tag-147 (BTB domain-containing protein), Caenorhabditis elegans

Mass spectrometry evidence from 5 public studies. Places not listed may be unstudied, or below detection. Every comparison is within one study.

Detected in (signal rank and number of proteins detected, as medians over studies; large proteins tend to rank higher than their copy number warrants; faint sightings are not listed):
* dauer larva — no. 1000 of 3100 (1 study)
* whole body — no. 1500 of 5100 (3 studies, 1300 to 1500)
* young adult — no. 1500 of 5400 (1 study)
* larva — no. 1400 of 3300 (1 study)

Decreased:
* whole adult C. elegans worms | day 15 vs day 1 of adulthood, wild type | 1.9-fold (n=4)
* whole adult Caenorhabditis elegans worms fed E. coli HT115 | adult day 12 vs adult day 2, both control RNAi | 1.9-fold (n=5)